# DDB1 and CUL4 associated factor 1 (DCAF1) in Sus scrofa

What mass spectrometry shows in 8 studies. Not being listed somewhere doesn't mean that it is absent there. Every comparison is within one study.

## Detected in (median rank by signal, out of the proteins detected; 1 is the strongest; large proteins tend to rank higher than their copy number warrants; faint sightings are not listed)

lung: #2500 of 6100 (1 study)
pancreatic ductal organoids: #3000 of 8300 (1 study)
granulosa cells: #2100 of 4300 (1 study)
pituitary gland: #3300 of 6400 (1 study)
longissimus dorsi muscle: #3300 of 5100 (1 study)
endometrium: #3500 of 5100 (1 study)
anterior pituitary cells: #4100 of 6400 (1 study)
pancreas: #4700 of 6900 (1 study)

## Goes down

6 months vs 0 months old, large-body Lijiang pigs — longissimus dorsi muscle of large-body Lijiang pigs — 1.6-fold (n=3)